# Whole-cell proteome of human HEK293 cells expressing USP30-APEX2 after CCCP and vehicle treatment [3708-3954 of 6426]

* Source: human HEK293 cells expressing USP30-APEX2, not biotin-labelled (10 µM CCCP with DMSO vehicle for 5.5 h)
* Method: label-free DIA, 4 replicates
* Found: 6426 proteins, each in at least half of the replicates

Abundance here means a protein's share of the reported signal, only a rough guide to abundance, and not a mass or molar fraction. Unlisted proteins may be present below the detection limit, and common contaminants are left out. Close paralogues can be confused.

| gene | description | share (ppm) |
| --- | --- | --- |
| MLLT11 | Protein AF1q | 28 |
| NSUN5 | 28S rRNA (cytosine-C(5))-methyltransferase | 28 |
| EGLN1 | Egl nine homolog 1 | 28 |
| MKRN2 | E3 ubiquitin-protein ligase makorin-2 | 28 |
| DDA1 | DET1- and DDB1-associated protein 1 | 28 |
| MZT2B | Mitotic-spindle organizing protein 2B | 28 |
| BORCS5 | BLOC-1-related complex subunit 5 | 28 |
| MLH1 | DNA mismatch repair protein Mlh1 | 28 |
| MGAT2 | Alpha-1,6-mannosyl-glycoprotein 2-beta-N-acetylglucosaminyltransferase | 28 |
| MYL6B | Myosin light chain 6B | 28 |
| TRAPPC2/TRAPPC2B | Trafficking protein particle complex subunit 2 | 28 |
| MAPKAPK2 | MAP kinase-activated protein kinase 2 | 28 |
| CKS1B | Cyclin-dependent kinases regulatory subunit 1 | 28 |
| DPH5 | Diphthine methyl ester synthase | 28 |
| TFAP2A | Transcription factor AP-2-alpha | 28 |
| MYO1E | Unconventional myosin-Ie | 28 |
| GNA13 | Guanine nucleotide-binding protein subunit alpha-13 | 28 |
| HERC2 | E3 ubiquitin-protein ligase HERC2 | 28 |
| SETD7 | Histone-lysine N-methyltransferase SETD7 | 28 |
| NVL | Nuclear valosin-containing protein-like | 28 |
| PRUNE1 | Exopolyphosphatase PRUNE1 | 28 |
| AHCTF1 | Protein ELYS | 28 |
| KLC4 | Kinesin light chain 4 | 28 |
| DYM | Dymeclin | 28 |
| CCNT1 | Cyclin-T1 | 28 |
| DROSHA | Ribonuclease 3 | 28 |
| GOSR1 | Golgi SNAP receptor complex member 1 | 28 |
| F11R | Junctional adhesion molecule A | 28 |
| NF2 | Merlin | 28 |
| HINT3 | Adenosine 5'-monophosphoramidase HINT3 | 28 |
| SUN2 | SUN domain-containing protein 2 | 28 |
| LPCAT2 | Lysophosphatidylcholine acyltransferase 2 | 28 |
| KIF3A | Kinesin-like protein KIF3A | 28 |
| ERC1 | ELKS/Rab6-interacting/CAST family member 1 | 28 |
| ALG13 | UDP-N-acetylglucosamine transferase subunit ALG13 | 28 |
| NUBPL | Iron-sulfur cluster transfer protein NUBPL | 28 |
| KIF2C | Kinesin-like protein KIF2C | 28 |
| PALD1 | Paladin | 28 |
| PCF11 | Pre-mRNA cleavage complex 2 protein Pcf11 | 28 |
| SHOC2 | Leucine-rich repeat protein SHOC-2 | 28 |
| GCFC2 | Intron Large complex component GCFC2 | 28 |
| MAPKAPK3 | MAP kinase-activated protein kinase 3 | 28 |
| CDKAL1 | Threonylcarbamoyladenosine tRNA methylthiotransferase | 28 |
| CENPH | Centromere protein H | 28 |
| TAPBP | Tapasin | 28 |
| PCM1 | Pericentriolar material 1 protein | 28 |
| PLCB3 | 1-phosphatidylinositol 4,5-bisphosphate phosphodiesterase beta-3 | 28 |
| FHL3 | Four and a half LIM domains protein 3 | 28 |
| PCK1 | Phosphoenolpyruvate carboxykinase, cytosolic [GTP] | 28 |
| POLR3B | DNA-directed RNA polymerase III subunit RPC2 | 28 |
| RABEPK | Rab9 effector protein with kelch motifs | 28 |
| BOD1L1 | Biorientation of chromosomes in cell division protein 1-like 1 | 28 |
| APTX | Aprataxin | 28 |
| EHBP1 | EH domain-binding protein 1 | 28 |
| MTCL1 | Microtubule cross-linking factor 1 | 27 |
| ANKZF1 | tRNA endonuclease ANKZF1 | 27 |
| RANBP6 | Ran-binding protein 6 | 27 |
| DAP | Death-associated protein 1 | 27 |
| RAB31 | Ras-related protein Rab-31 | 27 |
| CDKN2AIP | CDKN2A-interacting protein | 27 |
| CSNK1G3 | Casein kinase I isoform gamma-3 | 27 |
| SCAF11 | Protein SCAF11 | 27 |
| SLC39A10 | Zinc transporter ZIP10 | 27 |
| EEF1AKMT4 | EEF1A lysine methyltransferase 4 | 27 |
| YJU2 | Splicing factor YJU2 | 27 |
| PYCR3 | Pyrroline-5-carboxylate reductase 3 | 27 |
| UBE4B | Ubiquitin conjugation factor E4 B | 27 |
| RRP7A | Ribosomal RNA-processing protein 7 homolog A | 27 |
| CPNE8 | Copine-8 | 27 |
| TRIOBP | TRIO and F-actin-binding protein | 27 |
| NUB1 | NEDD8 ultimate buster 1 | 27 |
| HACL1 | 2-hydroxyacyl-CoA lyase 1 | 27 |
| IKBKG | NF-kappa-B essential modulator | 27 |
| PDK1 | [Pyruvate dehydrogenase (acetyl-transferring)] kinase isozyme 1, mitochondrial | 27 |
| EIPR1 | EARP and GARP complex-interacting protein 1 | 27 |
| DHX37 | Probable ATP-dependent RNA helicase DHX37 | 27 |
| SLC4A7 | Sodium bicarbonate cotransporter 3 | 27 |
| STEEP1 | STING ER exit protein | 27 |
| NEK7 | Serine/threonine-protein kinase Nek7 | 27 |
| NOL12 | Nucleolar protein 12 | 27 |
| H1-1 | Histone H1.1 | 27 |
| RNF213 | E3 ubiquitin-protein ligase RNF213 | 27 |
| SIRT1 | NAD-dependent protein deacetylase sirtuin-1 | 27 |
| MORF4L1 | Mortality factor 4-like protein 1 | 27 |
| CHEK1 | Serine/threonine-protein kinase Chk1 | 27 |
| CDK8 | Cyclin-dependent kinase 8 | 27 |
| POLR2I | DNA-directed RNA polymerase II subunit RPB9 | 27 |
| CEP250 | Centrosome-associated protein CEP250 | 27 |
| CBLB | E3 ubiquitin-protein ligase CBL-B | 27 |
| HIF1AN | Hypoxia-inducible factor 1-alpha inhibitor | 27 |
| HLCS | Biotin--protein ligase | 27 |
| GNG5 | Guanine nucleotide-binding protein G(I)/G(S)/G(O) subunit gamma-5 | 27 |
| TSEN34 | tRNA-splicing endonuclease subunit Sen34 | 27 |
| SUMF2 | Inactive C-alpha-formylglycine-generating enzyme 2 | 27 |
| SSBP4 | Single-stranded DNA-binding protein 4 | 27 |
| DDAH2 | Putative hydrolase DDAH2 | 27 |
| MYADM | Myeloid-associated differentiation marker | 27 |
| PHC2 | Polyhomeotic-like protein 2 | 27 |
| FCF1 | rRNA-processing protein FCF1 homolog | 27 |
| RAB8B | Ras-related protein Rab-8B | 27 |
| PPIL2 | RING-type E3 ubiquitin-protein ligase PPIL2 | 27 |
| CARNMT1 | Carnosine N-methyltransferase | 27 |
| GNAQ | Guanine nucleotide-binding protein G(q) subunit alpha | 27 |
| PTP4A2 | Protein tyrosine phosphatase type IVA 2 | 27 |
| NOL11 | Nucleolar protein 11 | 27 |
| C11orf54 | Ester hydrolase C11orf54 | 27 |
| PCYT2 | Ethanolamine-phosphate cytidylyltransferase | 27 |
| YIPF3 | Protein YIPF3 | 27 |
| SRPK2 | SRSF protein kinase 2 | 27 |
| MOB3A | MOB kinase activator 3A | 27 |
| NSMCE1 | Non-structural maintenance of chromosomes element 1 homolog | 27 |
| ASF1B | Histone chaperone ASF1B | 27 |
| DHRS7B | Dehydrogenase/reductase SDR family member 7B | 27 |
| RIOK2 | Serine/threonine-protein kinase RIO2 | 27 |
| NCAPH2 | Condensin-2 complex subunit H2 | 27 |
| RPS6KA1 | Ribosomal protein S6 kinase alpha-1 | 27 |
| PTPN13 | Tyrosine-protein phosphatase non-receptor type 13 | 27 |
| DACH1 | Dachshund homolog 1 | 27 |
| CD99 | CD99 antigen | 27 |
| GOLGA3 | Golgin subfamily A member 3 | 27 |
| NT5C | 5'(3')-deoxyribonucleotidase, cytosolic type | 27 |
| ALG9 | Alpha-1,2-mannosyltransferase ALG9 | 27 |
| ZBTB10 | Zinc finger and BTB domain-containing protein 10 | 27 |
| XPO4 | Exportin-4 | 27 |
| NDE1 | Nuclear distribution protein nudE homolog 1 | 26 |
| PIP4P1 | Type 1 phosphatidylinositol 4,5-bisphosphate 4-phosphatase | 26 |
| EXOC6 | Exocyst complex component 6 | 26 |
| RABEP1 | Rab GTPase-binding effector protein 1 | 26 |
| ASCC1 | Activating signal cointegrator 1 complex subunit 1 | 26 |
| ABHD12 | Lysophosphatidylserine lipase ABHD12 | 26 |
| NSRP1 | Nuclear speckle splicing regulatory protein 1 | 26 |
| ELMO2 | Engulfment and cell motility protein 2 | 26 |
| SNF8 | Vacuolar-sorting protein SNF8 | 26 |
| PPFIA1 | Liprin-alpha-1 | 26 |
| L3MBTL2 | Lethal(3)malignant brain tumor-like protein 2 | 26 |
| CASP8 | Caspase-8 | 26 |
| TFDP1 | Transcription factor Dp-1 | 26 |
| DSCC1 | Sister chromatid cohesion protein DCC1 | 26 |
| HOXB9 | Homeobox protein Hox-B9 | 26 |
| NOPCHAP1 | NOP protein chaperone 1 | 26 |
| DOCK11 | Dedicator of cytokinesis protein 11 | 26 |
| GATD1 | Glutamine amidotransferase-like class 1 domain-containing protein 1 | 26 |
| PDCL | Phosducin-like protein | 26 |
| QRSL1 | Glutamyl-tRNA(Gln) amidotransferase subunit A, mitochondrial | 26 |
| TNIK | TRAF2 and NCK-interacting protein kinase | 26 |
| GALNT7 | N-acetylgalactosaminyltransferase 7 | 26 |
| RWDD4 | RWD domain-containing protein 4 | 26 |
| FOXRED2 | FAD-dependent oxidoreductase domain-containing protein 2 | 26 |
| GFUS | GDP-L-fucose synthase | 26 |
| GPSM1 | G-protein-signaling modulator 1 | 26 |
| CISD3 | CDGSH iron-sulfur domain-containing protein 3, mitochondrial | 26 |
| CCDC93 | Coiled-coil domain-containing protein 93 | 26 |
| NSMCE3 | Non-structural maintenance of chromosomes element 3 homolog | 26 |
| MNAT1 | CDK-activating kinase assembly factor MAT1 | 26 |
| NCKIPSD | NCK-interacting protein with SH3 domain | 26 |
| RANBP9 | Ran-binding protein 9 | 26 |
| MRGBP | MRG/MORF4L-binding protein | 26 |
| TACC3 | Transforming acidic coiled-coil-containing protein 3 | 26 |
| COG5 | Conserved oligomeric Golgi complex subunit 5 | 26 |
| SFXN4 | Sideroflexin-4 | 26 |
| INTS14 | Integrator complex subunit 14 | 26 |
| AURKB | Aurora kinase B | 26 |
| VPS28 | Vacuolar protein sorting-associated protein 28 homolog | 26 |
| BRD1 | Bromodomain-containing protein 1 | 26 |
| LAMB1 | Laminin subunit beta-1 | 26 |
| MARK2 | Serine/threonine-protein kinase MARK2 | 26 |
| CLP1 | Polyribonucleotide 5'-hydroxyl-kinase Clp1 | 26 |
| CKS2 | Cyclin-dependent kinases regulatory subunit 2 | 26 |
| LRCH2 | Leucine-rich repeat and calponin homology domain-containing protein 2 | 26 |
| TBP | TATA-box-binding protein | 26 |
| FAM169A | Soluble lamin-associated protein of 75 kDa | 26 |
| UTP11 | Probable U3 small nucleolar RNA-associated protein 11 | 26 |
| SNX15 | Sorting nexin-15 | 26 |
| AMFR | E3 ubiquitin-protein ligase AMFR | 26 |
| ISOC2 | Isochorismatase domain-containing protein 2 | 26 |
| HAUS4 | HAUS augmin-like complex subunit 4 | 26 |
| NBEAL2 | Neurobeachin-like protein 2 | 26 |
| SSBP3 | Single-stranded DNA-binding protein 3 | 26 |
| COA6 | Cytochrome c oxidase assembly factor 6 homolog | 26 |
| RAI14 | Ankycorbin | 26 |
| SLC1A3 | Excitatory amino acid transporter 1 | 26 |
| BORCS6 | BLOC-1-related complex subunit 6 | 26 |
| KIF14 | Kinesin-like protein KIF14 | 26 |
| CDCA8 | Borealin | 26 |
| SAMD4B | Protein Smaug homolog 2 | 26 |
| TBC1D9B | TBC1 domain family member 9B | 26 |
| RDH13 | Retinol dehydrogenase 13 | 26 |
| WDR45B | WD repeat domain phosphoinositide-interacting protein 3 | 26 |
| AIDA | Axin interactor, dorsalization-associated protein | 26 |
| GPX4 | Phospholipid hydroperoxide glutathione peroxidase GPX4 | 25 |
| SNX18 | Sorting nexin-18 | 25 |
| TRIM26 | Tripartite motif-containing protein 26 | 25 |
| CEP76 | Centrosomal protein of 76 kDa | 25 |
| DCP2 | m7GpppN-mRNA hydrolase | 25 |
| GCLM | Glutamate--cysteine ligase regulatory subunit | 25 |
| COL1A1 | Collagen alpha-1(I) chain | 25 |
| DNAAF10 | Dynein axonemal assembly factor 10 | 25 |
| CEP41 | Centrosomal protein of 41 kDa | 25 |
| YIF1B | Protein YIF1B | 25 |
| ITPR2 | Inositol 1,4,5-trisphosphate-gated calcium channel ITPR2 | 25 |
| PIGW | Glucosaminyl-phosphatidylinositol-acyltransferase PIGW | 25 |
| PC | Pyruvate carboxylase, mitochondrial | 25 |
| GPATCH8 | G patch domain-containing protein 8 | 25 |
| PIK3C2A | Phosphatidylinositol 4-phosphate 3-kinase C2 domain-containing subunit alpha | 25 |
| EYA3 | Protein phosphatase EYA3 | 25 |
| PI4KA | Phosphatidylinositol 4-kinase alpha | 25 |
| COX20 | Cytochrome c oxidase assembly protein COX20, mitochondrial | 25 |
| PPP1R11 | E3 ubiquitin-protein ligase PPP1R11 | 25 |
| FTSJ1 | tRNA (cytidine(32)/guanosine(34)-2'-O)-methyltransferase | 25 |
| TOP3B | DNA topoisomerase 3-beta-1 | 25 |
| CDK16 | Cyclin-dependent kinase 16 | 25 |
| VPS52 | Vacuolar protein sorting-associated protein 52 homolog | 25 |
| TCEAL4 | Transcription elongation factor A protein-like 4 | 25 |
| OSBPL1A | Oxysterol-binding protein-related protein 1 | 25 |
| PIK3R4 | Phosphoinositide 3-kinase regulatory subunit 4 | 25 |
| RUSF1 | RUS family member 1 | 25 |
| ERCC4 | DNA repair endonuclease XPF | 25 |
| PDIA5 | Protein disulfide-isomerase A5 | 25 |
| TOM1 | Target of Myb1 membrane trafficking protein | 25 |
| RILPL1 | RILP-like protein 1 | 25 |
| PTPN9 | Tyrosine-protein phosphatase non-receptor type 9 | 25 |
| WDR4 | tRNA (guanine-N(7)-)-methyltransferase non-catalytic subunit WDR4 | 25 |
| MEMO1 | Protein MEMO1 | 25 |
| TAMM41 | Phosphatidate cytidylyltransferase, mitochondrial | 25 |
| TONSL | Tonsoku-like protein | 25 |
| GDPD1 | Lysophospholipase D GDPD1 | 25 |
| HOMER1 | Homer protein homolog 1 | 25 |
| WDR76 | WD repeat-containing protein 76 | 25 |
| ERCC2 | General transcription and DNA repair factor IIH helicase subunit XPD | 25 |
| ANO10 | Anoctamin-10 | 25 |
| KNSTRN | Small kinetochore-associated protein | 25 |
| TEAD1 | Transcriptional enhancer factor TEF-1 | 25 |
| SLC35F6 | Solute carrier family 35 member F6 | 25 |
| PI4KB | Phosphatidylinositol 4-kinase beta | 25 |
| EED | Polycomb protein EED | 25 |
| THTPA | Thiamine-triphosphatase | 25 |
| NIPSNAP3A | Protein NipSnap homolog 3A | 25 |
| RALGAPB | Ral GTPase-activating protein subunit beta | 25 |
| MEX3C | RNA-binding E3 ubiquitin-protein ligase MEX3C | 25 |
| PPP2R2D | Serine/threonine-protein phosphatase 2A 55 kDa regulatory subunit B delta isoform | 25 |
| CDC40 | Pre-mRNA-processing factor 17 | 25 |
| INTS10 | Integrator complex subunit 10 | 25 |
| C3 | Complement C3 | 25 |
| PGGT1B | Geranylgeranyl transferase type-1 subunit beta | 25 |
| VTI1B | Vesicle transport through interaction with t-SNAREs homolog 1B | 25 |
| JUN | Transcription factor Jun | 25 |
| VTI1A | Vesicle transport through interaction with t-SNAREs homolog 1A | 25 |